5564976 Glyoxylate/hydroxypyruvate reductase in Aedes aegypti

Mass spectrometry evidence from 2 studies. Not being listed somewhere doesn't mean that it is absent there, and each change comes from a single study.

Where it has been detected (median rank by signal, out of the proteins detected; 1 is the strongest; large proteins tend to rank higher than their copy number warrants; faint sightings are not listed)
embryo (Aedes aegypti with Wolbachia pipientis)  no. 250 of 1000 (1 study)
midgut  no. 440 of 2900 (1 study)
testis (Aedes aegypti with Wolbachia pipientis)  no. 1600 of 2400 (1 study)

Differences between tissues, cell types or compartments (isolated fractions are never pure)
early embryo vs testis, in Aedes aegypti: 5.2× higher (n=3)